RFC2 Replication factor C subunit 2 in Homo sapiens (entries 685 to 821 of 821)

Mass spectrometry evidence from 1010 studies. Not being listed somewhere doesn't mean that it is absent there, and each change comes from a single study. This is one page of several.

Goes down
  replicative senescent vs proliferative, both ATP-supplemented — NP-40-soluble fraction of human IMR90 lung fibroblasts — 1.9× (n=4)
  replicative senescent vs proliferative — total lysate of human IMR90 lung fibroblasts — 1.9× (n=4)
  Inflachromene (5 days) vs untreated — proliferative early-passage human IMR90 lung fibroblasts — 4.6× (n=3)
  DMAG-17 (3 days) vs untreated — proliferative early-passage human IMR90 lung fibroblasts — 1.5× (n=3)
  serum starvation (0.01% FBS, 1 day) vs complete medium — proliferative early-passage human IMR90 lung fibroblasts — 2.7× (n=3)
  induced hepatocytes vs iPSCs, both control — induced hepatocytes differentiated from human iPSCs in culture vs human induced pluripotent stem cells — 1.7× (n=5)
  Ngn2-induced neurons (18 days) vs hiPSCs — human hiPSC-derived Ngn2-induced neurons vs human hiPSCs — 5.7× (n=2)
  day 4 vs day 0 of neuronal differentiation — H9 human embryonic stem cells differentiating into induced neurons by NGN2 induction — 1.4× (n=2)
  day 6 vs day 0 of neuronal differentiation — H9 human embryonic stem cells differentiating into induced neurons by NGN2 induction — 1.5× (n=2)
  day 8 vs day 0 of neuronal differentiation — H9 human embryonic stem cells differentiating into induced neurons by NGN2 induction — 1.7× (n=2)
  day 10 vs day 0 of neuronal differentiation — H9 human embryonic stem cells differentiating into induced neurons by NGN2 induction — 1.9× (n=2)
  day 12 vs day 0 of neuronal differentiation — H9 human embryonic stem cells differentiating into induced neurons by NGN2 induction — 2× (n=2)
  9 days of differentiation vs undifferentiated iPSCs — human iPSC-derived NGN2-induced glial-free excitatory neurons (igNeurons) differentiated from iPSCs — 5.7× (n=3)
  day 40 neurons vs undifferentiated iPSCs — human iPSC-derived NGN2-induced glial-free excitatory neurons (igNeurons) differentiated from iPSCs — quantified only in iPSC day 0 (n=3)
  day 7 of neuronal induction vs undifferentiated iPSCs — human iPSC-derived cells carrying doxycycline-inducible NGN2, cultured feeder-free — 3.4× (n=3)
  day 14 of neuronal induction vs undifferentiated iPSCs — human iPSC-derived cells carrying doxycycline-inducible NGN2, cultured feeder-free — 2.5× (n=3)
  day 60 vs day 5 of maturation, wild type — human iPSC-derived cardiomyocytes — 2.9× (n=3)
  day 60 vs day 5 of maturation, cTnC D65A mutant — human iPSC-derived cardiomyocytes — 3.5× (n=3)
  iPSC-derived endothelial cells (day 21) vs undifferentiated iPSCs — human iPSC-derived endothelial cells vs human induced pluripotent stem cells — 6.3× (n=3)
  day 17 of differentiation vs day 0 — human induced pluripotent stem cells differentiated into keratinocytes in culture — 2.6× (n=5)
  day 7 of neuronal differentiation vs undifferentiated iPSCs — human KOLF2.1J iPSCs differentiated into neurons in culture — 3.1× (n=5)
  day 10 of neuronal differentiation vs undifferentiated iPSCs — human KOLF2.1J iPSCs differentiated into neurons in culture — 4× (n=5)
  day 14 of neuronal differentiation vs undifferentiated iPSCs — human KOLF2.1J iPSCs differentiated into neurons in culture — 4.8× (n=5)
  day 21 of neuronal differentiation vs undifferentiated iPSCs — human KOLF2.1J iPSCs differentiated into neurons in culture — 4.4× (n=5)
  day 28 of neuronal differentiation vs undifferentiated iPSCs — human KOLF2.1J iPSCs differentiated into neurons in culture — 6.4× (n=5)
  day 5 vs day 0 of doxycycline-induced NGN3 differentiation — human NGN3-inducible iPSC-derived neurons (NGN3m line) differentiated in culture — 1.9× (n=3)
  day 5 vs day 3 of doxycycline-induced NGN3 differentiation — human NGN3-inducible iPSC-derived neurons (NGN3m line) differentiated in culture — 2× (n=3)
  day 4 of differentiation vs day 0 iPSCs — human Ff-I01 iPSCs differentiated into hepatocyte-like cells in 2D culture — 1.6× (n=2)
  day 7 of differentiation vs day 0 iPSCs — human Ff-I01 iPSCs differentiated into hepatocyte-like cells in 2D culture — 2× (n=3)
  day 9 of differentiation vs day 0 iPSCs — human Ff-I01 iPSCs differentiated into hepatocyte-like cells in 2D culture — 2× (n=3)
  day 11 of differentiation vs day 0 iPSCs — human Ff-I01 iPSCs differentiated into hepatocyte-like cells in 2D culture — 2.1× (n=3); this study has 3 more such comparisons
  basal-out suspension culture vs Matrigel culture, both in differentiation medium for 6 days — human jejunal enteroids derived from adult stem cells — 2× (n=4)
  apical-out suspension culture vs Matrigel culture, both in differentiation medium for 6 days — human jejunal enteroids derived from adult stem cells — 10× (n=4)
  differentiation day 1 (24 h) vs proliferating myoblasts (day -1) — immortalized human KM155C25 skeletal muscle satellite cells — 1.3× (n=3)
  differentiation day 2 (48 h) vs proliferating myoblasts (day -1) — immortalized human KM155C25 skeletal muscle satellite cells — 1.5× (n=3)
  differentiation day 3 (72 h) vs proliferating myoblasts (day -1) — immortalized human KM155C25 skeletal muscle satellite cells — 1.7× (n=3)
  differentiation day 4 (96 h) vs proliferating myoblasts (day -1) — immortalized human KM155C25 skeletal muscle satellite cells — 1.7× (n=3)
  10 nM R1881 vs ethanol vehicle — human LNCaP cells grown in charcoal-stripped serum medium — 2.5× (n=3)
  day 15 of differentiation vs day 0, wild type — human LUHMES cells differentiated towards neurons in culture — 2.7× (n=3)
  TGF-β1 (10 days) vs untreated — human MCF10A cells — 1.4× (n=2)
  STARD7 shRNA knockdown vs control shRNA — human MCF7 breast cancer cells — 1.6× (n=3)
  palbociclib (7 days) vs DMSO, in serum-containing medium — human MDA-MB-231 breast cancer cells — 2.7× (n=2)
  palbociclib (7 days) vs DMSO, serum-free medium for the last 24 h — human MDA-MB-231 breast cancer cells — 2.5× (n=3)
  doxycycline-induced CTTN knockdown vs uninduced — Mel-167 circulating melanoma tumor cell line with doxycycline-inducible CTTN shRNA — 1.8× (n=3)
  doxycycline-induced EWSR1-FLI1 knockdown vs untreated — human MHH-ES-1 Ewing sarcoma cells with doxycycline-inducible EWSR1-FLI1 shRNA — 2× (n=3)
  day 10 vs day 1 of differentiation, without IGF1 — primary human myotubes differentiated in culture from skeletal muscle myoblasts in serum-free medium — 1.8× (n=4)
  day 10 vs day 1 of differentiation, with IGF1 — primary human myotubes differentiated in culture from skeletal muscle myoblasts in serum-free medium — 1.8× (n=4)
  neural progenitor cells vs pluripotent stem cells — neural progenitor cells differentiated from human induced pluripotent stem cells vs human induced pluripotent stem cells — 2× (n=6)
  doxycycline-induced CDS2 knockout vs DMSO vehicle — human OMM2.5 uveal melanoma cells expressing Cas9 with a doxycycline-inducible CDS2 sgRNA — 1.4× (n=3)
  day 59 duct-like organoids vs day 13 pancreatic progenitors — pancreatic cells differentiated in vitro from human embryonic stem cell line HUES8 — 1.6× (n=3)
  PC3 prostate cancer cells vs benign RWPE-1 cells, both in MEM — human PC3 prostate cancer cells vs human RWPE-1 benign prostate epithelial cells — 1.6× (n=3)
  day 3 vs day 0 of neuronal induction, 2D culture — human ReNcell neural stem cells differentiated into neurons — 2.1× (n=2)
  day 8 vs day 0 of neuronal induction, 2D culture — human ReNcell neural stem cells differentiated into neurons — 3.3× (n=2)
  day 18 vs day 0 of neuronal induction, 2D culture — human ReNcell neural stem cells differentiated into neurons — 3.5× (n=2)
  day 3 vs day 0 of neuronal induction, 3D culture — human ReNcell neural stem cells differentiated into neurons — 1.8× (n=2)
  day 8 vs day 0 of neuronal induction, 3D culture — human ReNcell neural stem cells differentiated into neurons — 1.7× (n=2)
  10 µM TBBPA vs DMSO (8 days) — in vitro differentiated human SGBS adipocytes — 1.8× (n=4)
  differentiated vs undifferentiated, wild type — human SH-SY5Y neuroblastoma cells — 1.6× (n=3)
  FT671 vs DMSO, undifferentiated — human SH-SY5Y neuroblastoma cells — 1.6× (n=3)
  retinoic acid then retinoic acid plus TPA in 10% FBS for 6 days vs undifferentiated — human SH-SY5Y neuroblastoma cells — 1.5× (n=3)
  differentiation for 10 days vs undifferentiated, wild type — human SH-SY5Y neuroblastoma cells — 3.1× (n=3)
  FB23-2 (8 µM, 24 h) vs DMSO — patient-derived SU-DIPGXIII diffuse midline glioma cells — quantified only in DMSO control (n=3)
  Pladienolide B (1.5 nM, 48 h) vs untreated — human SW620 colorectal adenocarcinoma cells — 1.4× (n=3)
  PMA-differentiated M0 macrophages vs undifferentiated THP-1 monocytes — PMA-differentiated human THP-1 macrophages vs human THP-1 cells — 2.6× (n=3)
  Nutlin-3a (24 h) vs DMSO, in RFX7 knock-out cells — human U2OS osteosarcoma cells — 1.5× (n=10)
  laminar shear stress vs static — human umbilical vein endothelial cells (HUVEC) cultured under flow or static conditions — 1.7× (n=4)
  TBXT-inhibiting DARPin D4 vs control DARPin E3_5, both with IGFBP3 knockout — human UM-Chor1 chordoma cells expressing Cas9 — 1.7× (n=3)
  TA shRNA knockdown vs no knockdown, both with doxycycline for 9 days — human WaGa Merkel cell carcinoma cells — 2.3× (n=3)
  TA shRNA knockdown vs wild type (10 days) — human WaGa Merkel cell carcinoma cells — 2× (n=3)
  aging vs control — human WI-38 fibroblast cells — 3.5×

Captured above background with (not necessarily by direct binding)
  TCL1A antibody pull-down vs IgG isotype control — immunoprecipitates from human chronic lymphocytic leukemia cells vs immunoprecipitates from human B-cell lysates — quantified only in CLL TCL1A IP (n=3)
  ADAR1 p110 wild-type bait vs GFP control bait, no interferon — tagged-bait pull-downs from human Flp-In T-REx 293 cells — 14× (n=3)
  ADAR1 p150 wild-type bait vs GFP control bait, no interferon — tagged-bait pull-downs from human Flp-In T-REx 293 cells — 6.9× (n=2)
  ADAR1 p110 wild-type bait vs GFP control bait, interferon treated — tagged-bait pull-downs from human Flp-In T-REx 293 cells — 13× (n=3)
  EdU-biotin nascent DNA pull-down vs no biotin-azide control — nascent DNA iPOND pull-downs from human HCT116 cells — quantified only in untreated (n=3)
  wild-type Sec61b pull-down vs control pull-down — Sec61b pull-downs from human HEK293 cells — 6× (n=2)
  wild-type Sec61b pull-down with ER stress-inducing drug vs control pull-down — Sec61b pull-downs from human HEK293 cells — 3.7× (n=2)
  wild-type HA-N-MYC pull-down vs control pull-down — anti-HA pull-downs from human HEK293 cells — 2.5× (n=2)
  P44L HA-N-MYC pull-down vs control pull-down — anti-HA pull-downs from human HEK293 cells — 2.1× (n=2)
  SH-SZT2 pull-down (starved) vs SH-GFP pull-down — anti-Strep pull-downs from human HEK293 Flp-In T-REx cells inducibly expressing SH-tagged bait — quantified only in SZT2 starved (n=6)
  EPOP wild-type pull-down vs GFP alone — anti-FLAG pull-downs from human HEK293 cells stably expressing FLAG-HA-EPOP vs anti-FLAG pull-downs from human HEK293 cells stably expressing FLAG-HA-GFP — 2.2× (n=4)
  eGFP-FAN1 pull-down vs parental cells without GFP-FAN1 — GFP-Trap pull-downs from nuclear-enriched extracts of human HEK293 Flp-In T-REx cells — 3.7× (n=4)
  PKA C alpha W197R pull-down vs negative control — anti-FLAG pull-downs from human HEK293 cells — quantified only in PKA Ca W197R (n=2)
  anti-CCT3 IP vs mock IgG IP, cytoplasmic fraction — pull-downs from the cytoplasmic fraction of DSP-crosslinked human HEK293-F cells — quantified only in cytoplasm CCT3 (n=4)
  ZBTB11-GFP pull-down vs GFP alone — anti-GFP chromatin pull-downs from human HEK293T cells with doxycycline-induced GFP-tagged protein — quantified only in ZBTB11-GFP (n=2)
  ZBTB7A-GFP pull-down vs GFP alone — anti-GFP chromatin pull-downs from human HEK293T cells with doxycycline-induced GFP-tagged protein — quantified only in ZBTB7A-GFP (n=2)
  Strep-Nsp8 (with Nsp7) pull-down vs mock-transfected control pull-down — Strep pull-downs from human HEK293T cells — quantified only in Strep-Nsp8 with Nsp7 (n=3)
  EGFP-RBM10 pull-down vs EGFP alone, both untreated — anti-GFP pull-downs from human HEK293T cells expressing EGFP-RBM10 vs anti-GFP pull-downs from human HEK293T cells expressing EGFP — quantified only in RBM10 untreated (n=3)
  Af1521 beads vs empty beads, with macrodomain 1 mutant PARP14 expressed — Af1521 macrodomain pull-downs from human HEK293T cells expressing YFP-PARP14 vs empty control-bead pull-downs from human HEK293T cells expressing YFP-PARP14 — 2× (n=5, technical repeats)
  anti-TOPBP1 pull-down vs control IgG pull-down — anti-TOPBP1 or control IgG pull-downs from human HEK293TN cells — quantified only in TOPBP1 IP (n=9)
  NS1 T585E-GFP pull-down vs GFP alone — anti-GFP pull-downs from human Hep3B hepatocellular carcinoma cells — 210× (n=4)
  double-stranded DNA oligomer 033 pull-down vs beads only — lysates of interferon-treated, differentiated HBV-replicating HepG2H1.3 cells, pulled down with streptavidin beads — 26× (n=4)
  His-VHHp62 pull-down vs beads without VHHp62 — anti-His magnetic bead pull-downs from lysates of human Huh7 cells — 4.7× (n=3)
  HA-tagged IGF2BP2 pull-down vs empty-vector control pull-down, mock-infected — anti-HA pull-downs from human Huh7.5 hepatoma cells — quantified only in IGF2BP2 mock (n=5)
  HA-tagged IGF2BP2 pull-down vs empty-vector control pull-down, Zika virus-infected — anti-HA pull-downs from human Huh7.5 hepatoma cells — quantified only in IGF2BP2 ZIKV (n=5)
  MYB ChIP vs IgG ChIP, both DMSO-treated — ChIP pull-downs of crosslinked chromatin from human Jurkat cells — 2.1× (n=4)
  SpCas9-Flag pull-down vs empty-vector control pull-down — anti-FLAG pull-downs from human MDA-MB-231 cells — 4.1× (n=3)
  surface-biotinylated capture vs control capture, hypoxia — streptavidin pull-downs from patient-derived glioblastoma culture U3017MG — 5.2× (n=3)
  endocytosed biotinylated capture vs control capture, hypoxia — streptavidin pull-downs from patient-derived glioblastoma culture U3017MG — 4.6× (n=3)
  poly(I:C) vs poly(C) — nucleic acid affinity pull-downs from lysates of human THP-1 cells — 6.7× (n=4)
  double-stranded ISD vs single-stranded ISD DNA — nucleic acid affinity pull-downs from lysates of human THP-1 cells — 9.6× (n=3)
  RNA:ISD hybrid vs single-stranded ISD DNA — nucleic acid affinity pull-downs from lysates of human THP-1 cells — 20× (n=3)
  EdU-labelled nascent chromatin capture vs no-EdU control — EdU-labelled nascent chromatin captured by iPOC from human U2OS cells — 2.2× (n=6)
  GFP-TPX2 pull-down vs GFP alone — anti-GFP pull-downs from human U2OS cells — quantified only in GFP-TPX2 (n=3)
  surface-biotinylated capture vs control capture, normoxia — streptavidin pull-downs from human U87MG glioma cells — quantified only in Surface normoxia (n=3)
  H3K9me3-targeted ProtA-Turbo vs IgG-targeted control — streptavidin pull-downs after antibody-targeted ProtA-Turbo biotinylation in human U937 cells — 4.1× (n=3)

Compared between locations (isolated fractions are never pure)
  embryonal carcinoma cells vs foreskin fibroblasts — Homo sapiens — quantified only in EC cells (n=3)
  cancer-associated fibroblasts vs cancer cell lines — Homo sapiens — 2× lower (n=3)
  nucleus vs cytosol, resting cells — Homo sapiens CD4+ T cells — 1.8× higher (n=3)
  isolated cerebral vessels vs bulk cortical tissue — cortical brain tissue of healthy adult humans — 8.2× higher (n=4)
  cortical plate vs ventricular zone — microdissected layers of human developing neocortex — 6.4× lower (n=4, technical repeats)
  nucleus vs cytoplasm in mock-infected cells — Homo sapiens cultured cells — 13× higher (n=4)
  embryonic stem cells vs foreskin fibroblasts — Homo sapiens — quantified only in hESCs (n=3)
  fibroblasts vs iPSCs — Homo sapiens — 1.6× lower (n=3)
  foreskin fibroblasts vs H9 embryonic stem cells — Homo sapiens — 1.5× lower (n=3)
  foreskin fibroblasts vs HS980 embryonic stem cells — Homo sapiens — 1.6× lower (n=3)
  nuclear vs cytoplasmic fraction, mock-infected — Homo sapiens foreskin fibroblasts — 3.9× higher (n=3)
  immortalized HCMEC/D3 cells vs primary HBMVEC — Homo sapiens — 2.1× higher (n=3)
  nuclear fraction vs cytoplasmic fraction — Homo sapiens HEK293F cells — 2.2× higher (n=4)
  microsomes vs cell lysate — human HEK293T cells expressing cleavable epitope-tagged REEP5 — 1.4× lower (n=3)
  HepG2 cells vs PH5CH hepatocytes — Homo sapiens — 2× lower (n=3)
  HUVECs vs iPSCs — Homo sapiens — 5.7× lower (n=3)
  100,000 g pellet vs 10,000 g pellet — extracellular vesicles from conditioned medium of human Jurkat cells — 1.6× lower (n=3)
  KURAMOCHI vs CAOV3 cells — Homo sapiens — 1.5× lower (n=6)
  CD44-negative GLAST-negative oligodendrocyte-like cells vs CD44-positive GLAST-positive astrocyte-like cells — sorted cells of the IDH1-mutant astrocytoma-derived line LGG275 after growth factor withdrawal — 1.7× higher (n=3)
  low-density vs normal-density neutrophils, both from G-CSF-treated donors — Homo sapiens — 2.8× higher (n=6)
  MCF-7 vs HEK293 cells — Homo sapiens — 1.6× lower (n=3)
  MoVes vs small EVs — extracellular vesicles from human MDA-MB-231 breast cancer cells — 1.9× lower (n=3)
  nucleus vs whole cell input — human neural stem cells — 1.5× higher (n=4)
  nucleus vs cytosol — human neural stem cells — 1.5× higher (n=4)
  hSYN1::dTomato+ neurons vs SOX2::EGFP+ progenitors at day 40 — Homo sapiens — 2.3× lower (n=3)
  hSYN1::dTomato+ neurons vs SOX2::EGFP+ progenitors at day 60 — Homo sapiens — 2.2× lower (n=3)
  hSYN1::dTomato+ neurons vs SOX2::EGFP+ progenitors at day 90 — Homo sapiens — 2× lower (n=3)
  hSYN1::dTomato+ neurons vs SOX2::EGFP+ progenitors at day 120 — Homo sapiens — 1.8× lower (n=3)
  PC3 vs 22RV1 cells, both vehicle controls in full medium — Homo sapiens — 2× lower (n=2)

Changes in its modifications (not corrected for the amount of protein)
  S30 phosphorylation (P35250): 10% serum (10 min) vs untreated — human HaCaT cells — 2.7× higher (n=4)
  S30 phosphorylation (P35250): vvDD-IL2 vaccinia virus infection vs mock — human PANC-1 pancreatic carcinoma cells — 1.7× higher (n=4)